Title: Pseudomonas putida PP_0824 (Phosphate ABC transporter, periplasmic phosphate-binding protein, putative)

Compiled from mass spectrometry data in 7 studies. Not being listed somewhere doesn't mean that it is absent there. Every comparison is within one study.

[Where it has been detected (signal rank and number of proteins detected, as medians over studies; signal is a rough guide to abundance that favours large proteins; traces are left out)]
- cultured cells  rank 600 of 1800 (7 studies, 390 to 1100)

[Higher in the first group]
- cells of engineered Pseudomonas putida KT2440 strains; evolved strain LSM1 vs parental strain JE3692, both in glucose minimal medium: 1.5-fold (n=4)

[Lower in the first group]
- Pseudomonas putida KT2440 engineered strain 2595; 48 h vs 8 h in deepwell plates: 1.8-fold (n=3)
- genome-reduced Pseudomonas putida KT2440 SEM1.4 cells grown on acetate minimal medium; acetate-evolved clone vs parental strain, both grown in 100 mM acetate: quantified only in Parental (n=4)
- genome-reduced Pseudomonas putida KT2440 SEM1.4 cells grown on acetate minimal medium; gacA E197K and fabB L77P double mutant vs parental strain, both grown in 100 mM acetate: 3.4-fold (n=4)